Title: Os02g0135800 Os02g0135800 protein, Oryza sativa [Q6Z0Y9]

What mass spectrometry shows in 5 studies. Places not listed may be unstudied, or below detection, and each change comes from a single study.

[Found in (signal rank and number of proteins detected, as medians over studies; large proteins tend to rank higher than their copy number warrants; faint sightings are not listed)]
- seed	rank 1800 of 6000 (1 study)
- shoot	rank 1600 of 4300 (1 study)
- shoot (Oryza sativa with Rhizoctonia solani)	rank 1700 of 4300 (1 study)
- leaf	rank 2400 of 7700 (4 studies, 1700 to 6500)